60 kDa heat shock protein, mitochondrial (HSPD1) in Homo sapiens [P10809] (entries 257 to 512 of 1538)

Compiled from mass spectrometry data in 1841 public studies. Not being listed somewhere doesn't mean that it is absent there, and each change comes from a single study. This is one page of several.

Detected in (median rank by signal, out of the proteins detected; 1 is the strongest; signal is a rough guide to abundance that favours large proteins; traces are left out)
• OVCAR-3 cells	no. 27 of 7300 (3 studies, 21 to 39)
• H1792 cells	no. 17 of 2900 (1 study)
• PL-21 cells	no. 24 of 5700 (1 study)
• C1R cells	no. 15 of 2200 (1 study)
• UM-UC-3 cells	no. 20 of 4100 (2 studies, 14 to 27)
• LUHMES cells	no. 22 of 4700 (2 studies, 16 to 28)
• tumor pericytes	no. 24 of 5600 (1 study)
• hematopoietic stem cells	no. 19 of 3500 (1 study)
• iPSC-derived cardiomyocytes	no. 22 of 4600 (8 studies, middle half 18 to 51)
• U2OS cells	no. 22 of 4800 (20 studies, middle half 14 to 30)
• SK-MEL-147 cells	no. 29 of 8000 (1 study)
• iPSC-derived cardioids	no. 22 of 4600 (1 study)
• CHME3 cells	no. 20 of 3800 (1 study)
• low-grade serous ovarian cancer cells	no. 19 of 3400 (1 study)
• NCM460 cells	no. 12 of 1300 (1 study)
• enteroids	no. 26 of 6300 (1 study)
• HFFF2 cells (Homo sapiens with Human betaherpesvirus 5)	no. 27 of 6800 (1 study)
• AML cells	no. 25 of 5800 (4 studies, 2 to 130)
• pancreatic β-like cell spheroids	no. 16 of 2400 (1 study)
• OV231 cells	no. 28 of 7200 (1 study)
• iPSC-derived myoblasts	no. 25 of 5700 (1 study)
• JSQ-3 cells	no. 19 of 3300 (1 study)
• KM12L4a cells	no. 25 of 5600 (1 study)
• iPSC-derived cardiomyocyte differentiation culture	no. 22 of 4400 (1 study)
• pericytes	no. 27 of 6500 (1 study)
• QBI-293 cells	no. 28 of 7000 (1 study)
• SUIT-2.028 cells	no. 14 of 1700 (1 study)
• A549 cells (Homo sapiens with Simian adenovirus Y25 with Severe acute respiratory syndrome coronavirus 2)	no. 27 of 6400 (1 study)
• H1688 cells	no. 16 of 2200 (1 study)
• CD34+ hematopoietic stem/progenitor cells	no. 29 of 7000 (1 study)
• prostate tumor orthograft (Homo sapiens with Mus musculus)	no. 19 of 3000 (1 study)
• stem cell-derived islets	no. 24 of 4700 (1 study)
• Ewing sarcoma cells	no. 30 of 7300 (1 study)
• SK-N-SH cells (Homo sapiens with West Nile virus)	no. 20 of 3200 (1 study)
• THP-1 cells	no. 24 of 4400 (20 studies, middle half 14 to 35)
• ACH-3P cells	no. 18 of 2600 (1 study)
• SK-N-SH cells (Homo sapiens with Japanese encephalitis virus)	no. 20 of 3200 (1 study)
• ChiPS4 cells	no. 22 of 3900 (1 study)
• DKFZ-BT66 cells	no. 27 of 5700 (1 study)
• A431 cells	no. 28 of 6200 (4 studies, 20 to 35)
• MCF7 cells	no. 23 of 4100 (38 studies, middle half 15 to 36)
• MDA-MB-231-LM2 cells	no. 27 of 5600 (1 study)
• SUIT-2 cells	no. 18 of 2300 (2 studies, 12 to 23)
• BT-20 cells	no. 28 of 6000 (2 studies, 8 to 49)
• A549 cells	no. 29 of 6100 (32 studies, middle half 20 to 45)
• PNT1A cells	no. 27 of 5300 (1 study)
• neural stem cells	no. 34 of 8400 (2 studies, 16 to 52)
• NCI-H1975 cells	no. 28 of 5500 (2 studies, 21 to 34)
• HSMM-C3 cells	no. 24 of 4100 (1 study)
• ACHN cells	no. 22 of 3400 (1 study)
• A1847 cells	no. 25 of 4400 (1 study)
• SW48 cells	no. 22 of 3400 (1 study)
• hTERT RPE-1 cells	no. 32 of 7100 (3 studies, 21 to 130)
• PL45 cells	no. 19 of 2500 (1 study)
• OVCAR-8 cells	no. 30 of 6000 (3 studies, 20 to 55)
• fibroblasts (Homo sapiens with Human betaherpesvirus 5)	no. 32 of 6900 (1 study)
• TT cells	no. 35 of 8100 (1 study)
• OE33 cells	no. 26 of 4600 (2 studies, 24 to 29)
• SH-SY5Y cells	no. 33 of 7100 (16 studies, middle half 28 to 52)
• SK-MEL-239 cells	no. 27 of 4700 (1 study)
• colon cancer cells	no. 31 of 6100 (1 study)
• SK-N-SH cells (Homo sapiens with Severe acute respiratory syndrome coronavirus 2)	no. 27 of 4600 (1 study)
• liver sinusoidal endothelial cells	no. 33 of 6800 (1 study)
• PC-3 cells	no. 29 of 5200 (9 studies, middle half 17 to 56)
• A549-hACE2 cells (Homo sapiens with Severe acute respiratory syndrome coronavirus 2)	no. 33 of 6700 (1 study)
• HSC-6 cells	no. 23 of 3200 (1 study)
• urothelial tumoroids	no. 25 of 3800 (1 study)
• LN-229 cells	no. 18 of 2000 (2 studies, 17 to 19)
• BT-474 cells	no. 31 of 5800 (4 studies, 10 to 110)
• CD4+ CAR-T cells	no. 29 of 5100 (1 study)
• AC16 cells (Homo sapiens with Severe acute respiratory syndrome coronavirus 2)	no. 27 of 4400 (1 study)
• PC-3 and PC-3M cells	no. 21 of 2600 (1 study)
• LP-1 cells	no. 37 of 8100 (1 study)
• premotor cortex	no. 25 of 3700 (1 study)
• prostate tumor xenograft	no. 16 of 1500 (1 study)
• A549-hACE2 cells	no. 34 of 6700 (1 study)
• THP-1 cells (Homo sapiens with Mycobacterium marinum)	no. 23 of 3100 (1 study)
• Hs 766T cells	no. 20 of 2400 (2 studies, 18 to 23)
• MSTO-211H spheroids	no. 8 of 360 (1 study)
• HPB-ALL cells	no. 24 of 3200 (1 study)
• B-ALL cells	no. 18 of 1800 (1 study)
• SQ20B cells	no. 24 of 3200 (1 study)
• A-498 cells	no. 31 of 5300 (2 studies, 27 to 35)
• BeWo b30 cells	no. 27 of 4000 (1 study)
• glioma stem cells	no. 36 of 7000 (3 studies, 31 to 180)
• NBL-S cells	no. 27 of 3900 (1 study)
• OPM-2 cells	no. 39 of 8100 (1 study)
• HFFF-TERT fibroblasts (Homo sapiens with human cytomegalovirus)	no. 33 of 5800 (1 study)
• HFF-1 cells (Homo sapiens with Human betaherpesvirus 5)	no. 31 of 5100 (1 study)
• SK-OV-3 cells	no. 26 of 3400 (6 studies, 1 to 82)
• T47D cells	no. 28 of 4300 (8 studies, middle half 22 to 34)
• HUVEC	no. 34 of 6000 (7 studies, 23 to 130)
• KCNR cells	no. 41 of 8700 (1 study)
• MKN cells	no. 21 of 2200 (1 study)
• HaCaT cells (Homo sapiens with Human alphaherpesvirus 1)	no. 34 of 5800 (1 study)
• 2-cell embryo	no. 35 of 6100 (1 study)
• intestinal epithelial cell monolayers	no. 34 of 5500 (1 study)
• activated CD4+ T cells	no. 27 of 3400 (1 study)
• A375 cells	no. 34 of 5600 (16 studies, middle half 22 to 70)
• Mast97 cells	no. 43 of 8700 (1 study)
• K562 cells	no. 36 of 5900 (24 studies, middle half 21 to 44)
• trophectoderm-like cells	no. 43 of 8600 (1 study)
• H460 cells	no. 32 of 4800 (2 studies, 3 to 61)
• CCRF-CEM cells	no. 28 of 3600 (1 study)
• MUTZ-3 cells	no. 30 of 4200 (1 study)
• MOLT-16 cells	no. 27 of 3400 (1 study)
• HFFF-TERT fibroblasts (Homo sapiens with Human betaherpesvirus 5)	no. 39 of 7000 (2 studies, 33 to 45)
• NCI-H2030 cells	no. 35 of 5600 (2 studies, 27 to 43)
• NCI-H1650 cells	no. 27 of 3300 (1 study)
• NT2 cells	no. 36 of 6100 (2 studies, 8 to 65)
• HMC3 cells	no. 42 of 8100 (2 studies, 21 to 63)
• epithelial cells	no. 25 of 2900 (1 study)
• NLF cells	no. 28 of 3600 (1 study)
• kidney	no. 24 of 2700 (10 studies, middle half 13 to 40)
• HCT-15 cells	no. 36 of 5900 (2 studies)
• NB1 cells	no. 43 of 8300 (2 studies, 30 to 56)
• iPSC-derived astrocytes (Homo sapiens with JC polyomavirus)	no. 41 of 7600 (1 study)
• 786-O cells	no. 19 of 1600 (3 studies, 11 to 25)
• medulloblastoma	no. 42 of 7700 (2 studies, 21 to 62)
• germinal vesicle oocytes	no. 37 of 6000 (1 study)
• RCC4 cells	no. 38 of 6300 (1 study)
• RPE1 cells	no. 26 of 3000 (6 studies, 14 to 51)
• BPH1 cells	no. 19 of 1600 (1 study)
• PEER cells	no. 28 of 3400 (1 study)
• SK-BR-3 cells	no. 36 of 5600 (3 studies, 10 to 120)
• cerebral organoids	no. 37 of 5700 (8 studies, middle half 22 to 73)
• dermal microvascular endothelial cells	no. 40 of 6700 (2 studies, 29 to 51)
• HEK293 Flp-In cells	no. 45 of 8400 (1 study)
• N/TERT keratinocytes	no. 34 of 4700 (1 study)
• BxPC-3 cells	no. 26 of 2800 (4 studies, 24 to 32)
• SCC13 cells	no. 33 of 4400 (1 study)
• KARPAS-45 cells	no. 29 of 3400 (1 study)
• neural progenitor cells	no. 38 of 5700 (5 studies, 19 to 100)
• MelJuSo cells	no. 36 of 5000 (2 studies, 35 to 37)
• LGG275 astrocytoma cells	no. 37 of 5300 (1 study)
• HepaRG cells	no. 24 of 2200 (3 studies, 12 to 42)
• kidney tubular epithelial cells	no. 49 of 9200 (1 study)
• PANC-1 cells	no. 32 of 3800 (10 studies, middle half 20 to 38)
• nasal epithelium ALI culture (Homo sapiens with Severe acute respiratory syndrome coronavirus 2)	no. 34 of 4300 (1 study)
• peripheral blood leukocytes	no. 33 of 4100 (1 study)
• chronic lymphocytic leukemia cells	no. 32 of 3800 (3 studies, 17 to 87)
• HPAF-II cells	no. 27 of 2700 (3 studies, 25 to 47)
• NCI-H1568 cells	no. 44 of 7200 (1 study)
• MEG-01 cells	no. 44 of 7300 (2 studies, 37 to 52)
• ECRF24 cells	no. 30 of 3300 (1 study)
• SCC61 cells	no. 30 of 3300 (1 study)
• WPMY-1 cells	no. 29 of 3100 (1 study)
• MAST109 cells	no. 49 of 8700 (1 study)
• bronchial epithelial cells	no. 32 of 3700 (3 studies, 21 to 130)
• SiHa cells	no. 20 of 1400 (1 study)
• IGROV1 cells	no. 38 of 5200 (1 study)
• THP-1 macrophages	no. 30 of 3200 (11 studies, middle half 24 to 46)
• iPSC-derived neurons	no. 44 of 6800 (6 studies, 14 to 120)
• HT-1080 cells	no. 38 of 5000 (5 studies, 14 to 44)
• H292 cells	no. 22 of 1700 (1 study)
• mobilized peripheral blood CD34+ cells	no. 49 of 8300 (1 study)
• CD4+CCR6+ T cells	no. 38 of 5000 (1 study)
• iPSC-derived retinal pigment epithelium	no. 47 of 7600 (1 study)
• T24 cells	no. 36 of 4400 (4 studies, 9 to 400)
• SNU-387 cells	no. 44 of 6300 (2 studies, 37 to 50)
• hepatocyte spheroids	no. 31 of 3200 (3 studies, 21 to 34)
• neuroblastoma cells	no. 22 of 1600 (3 studies, 10 to 37)
• HGEK-16 gingival keratinocytes (Homo sapiens with Aggregatibacter aphrophilus)	no. 32 of 3300 (1 study)
• HT-29 cells	no. 47 of 7100 (6 studies, 14 to 77)
• lentoid bodies	no. 52 of 8700 (1 study)
• brain microvascular endothelial cells	no. 39 of 4900 (5 studies, 35 to 73)
• Burkitt lymphoma tumor	no. 39 of 4900 (1 study)
• Ramos cells	no. 38 of 4500 (5 studies, 5 to 46)
• iPSC-derived astrocytes	no. 47 of 6800 (4 studies, 6 to 78)
• hepatocytes	no. 34 of 3500 (7 studies, 12 to 60)
• HPAC cells	no. 28 of 2400 (3 studies, 24 to 33)
• liver metastasis	no. 48 of 7000 (1 study)
• HGEK-16 gingival keratinocytes (Homo sapiens with Aggregatibacter aphrophilus with Aggregatibacter actinomycetemcomitans)	no. 33 of 3300 (1 study)
• MOLM-13 cells	no. 40 of 4800 (4 studies, 17 to 42)
• leukemic stem/progenitor cells	no. 51 of 7800 (1 study)
• Hs 578T cells	no. 44 of 5600 (2 studies, 20 to 67)
• OVSAHO cells	no. 41 of 5000 (1 study)
• colorectal tumor	no. 37 of 4000 (5 studies, 20 to 48)
• trophectoderm stem cells	no. 32 of 3000 (1 study)
• 2102Ep cells	no. 33 of 3200 (1 study)
• iPSC-derived endothelial cells	no. 48 of 6700 (1 study)
• SW1990 cells	no. 49 of 7000 (1 study)
• valve interstitial cells	no. 51 of 7600 (1 study)
• H226 cells	no. 33 of 3100 (1 study)
• QH cells	no. 35 of 3500 (1 study)
• NCH82 cells	no. 30 of 2600 (1 study)
• HEK293A cells	no. 39 of 4400 (1 study)
• Caki-2 cells	no. 27 of 2100 (2 studies, 24 to 30)
• gingival epithelial cells	no. 20 of 1100 (1 study)
• LOUCY cells	no. 36 of 3600 (1 study)
• SK-HEP-1 cells	no. 36 of 3600 (1 study)
• CD4+ T cells	no. 31 of 2700 (5 studies, 13 to 73)
• MDA-MB-231 cells	no. 38 of 4100 (40 studies, middle half 26 to 77)
• patient-derived tumoroids	no. 49 of 6600 (1 study)
• hESC-derived organoids	no. 51 of 7200 (1 study)
• EGI-1 cells	no. 46 of 5800 (1 study)
• nasal epithelium ALI culture	no. 40 of 4300 (1 study)
• midbrain organoids	no. 40 of 4400 (2 studies, 38 to 43)
• liver	no. 42 of 4700 (21 studies, middle half 27 to 67)
• MCF7-TR cells	no. 22 of 1300 (1 study)
• HFFF-TERT fibroblasts (Homo sapiens with Vaccinia virus)	no. 52 of 6900 (2 studies, 35 to 68)
• AML blasts	no. 47 of 5800 (2 studies, 25 to 69)
• BT-549 cells	no. 48 of 5900 (4 studies, 27 to 84)
• internal thoracic artery endothelial cells	no. 34 of 3000 (1 study)
• IMR-32 cells	no. 35 of 3200 (1 study)
• jejunal enterocytes	no. 49 of 6200 (1 study)
• bone marrow stromal stem cells	no. 38 of 3700 (1 study)
• cardiac microtissue	no. 36 of 3300 (1 study)
• induced regulatory T cells	no. 37 of 3500 (1 study)
• HGEK-16 gingival keratinocytes	no. 35 of 3100 (1 study)
• KURAMOCHI cells	no. 45 of 5100 (1 study)
• memory T cells	no. 47 of 5500 (1 study)
• colon goblet cells	no. 52 of 6800 (1 study)
• HFFF-TERT fibroblasts	no. 52 of 6900 (2 studies, 38 to 67)
• astrocytes	no. 40 of 4000 (3 studies, 38 to 110)
• metastatic pancreatic ductal adenocarcinoma tumor	no. 53 of 7000 (1 study)
• liver microtissues	no. 23 of 1300 (1 study)
• P12-ICHIKAWA cells	no. 37 of 3300 (1 study)
• neural stem cell spheroids	no. 33 of 2600 (1 study)
• OE19 cells	no. 37 of 3200 (1 study)
• lung microvascular endothelial cells	no. 44 of 4600 (1 study)
• A375R cells	no. 49 of 5600 (1 study)
• HCA2 fibroblasts	no. 29 of 2000 (1 study)
• HPDE cells	no. 33 of 2500 (1 study)
• colon organoids	no. 38 of 3300 (3 studies, 26 to 39)
• A549 cells (Homo sapiens with Influenza B virus)	no. 48 of 5300 (1 study)
• SGBS preadipocytes	no. 34 of 2600 (1 study)
• iPSC-derived dopaminergic neurons	no. 63 of 8800 (1 study)
• hepatic stellate cells	no. 54 of 6400 (1 study)
• A549-ACE2 cells (Homo sapiens with Severe acute respiratory syndrome-related coronavirus)	no. 51 of 5700 (1 study)
• ES-2 cells	no. 47 of 4800 (1 study)
• ovarian tumor	no. 58 of 7300 (3 studies, 33 to 63)
• oocytes	no. 30 of 1900 (1 study)
• transplanted colon organoids	no. 47 of 4700 (1 study)
• HSB-2 cells	no. 40 of 3300 (1 study)
• tumor-associated macrophages	no. 48 of 4700 (2 studies, 6 to 89)
• ALL-SIL cells	no. 40 of 3300 (1 study)
• primary hepatocytes	no. 49 of 4900 (3 studies, 44 to 50)
• SCC-25 cells	no. 40 of 3300 (1 study)
• intestinal organoid monolayers (Homo sapiens with microbial community)	no. 56 of 6300 (1 study)
• bone marrow plasma cells	no. 50 of 4900 (2 studies, 25 to 74)
• naive T cells	no. 52 of 5400 (1 study)
• HGEK-16 gingival keratinocytes (Homo sapiens with Aggregatibacter actinomycetemcomitans)	no. 41 of 3300 (1 study)
• LPS141 cells	no. 58 of 6600 (1 study)
• NIH:OVCAR-3 cells	no. 50 of 4900 (1 study)
• SUP-T1 cells	no. 38 of 2700 (2 studies, 19 to 56)
• DAOY cells	no. 56 of 5900 (2 studies, 31 to 81)
• MKN45 cells	no. 36 of 2400 (1 study)
• choroid plexus organoids	no. 58 of 6300 (1 study)
• cortical neurons	no. 34 of 2200 (1 study)
• Capan-2 cells	no. 36 of 2400 (3 studies, 32 to 42)
• HFE cells	no. 30 of 1700 (1 study)
• SCaBER cells	no. 54 of 5400 (1 study)
• brown adipocytes	no. 41 of 3100 (1 study)
• SU-DIPGXIII cells	no. 38 of 2600 (1 study)
• AGS cells	no. 54 of 5300 (3 studies, 45 to 69)